Title: Mycolicibacterium smegmatis MSMEG_3685 (Transmembrane protein)

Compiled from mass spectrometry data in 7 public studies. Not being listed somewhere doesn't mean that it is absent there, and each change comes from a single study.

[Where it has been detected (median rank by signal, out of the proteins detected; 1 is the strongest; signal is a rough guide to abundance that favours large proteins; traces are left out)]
cultured cells  no. 1300 of 2800 (7 studies, 450 to 2300)

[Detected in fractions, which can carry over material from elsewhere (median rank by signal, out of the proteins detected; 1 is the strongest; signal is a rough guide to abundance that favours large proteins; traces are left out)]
cultured cells, ribosomes  no. 540 of 3100 (1 study)

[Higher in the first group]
Mycolicibacterium smegmatis MC2 155 cultures grown in 7H9 medium | heat shock 45 °C for 3 h vs 37 °C, wild type | 1.8-fold (n=3)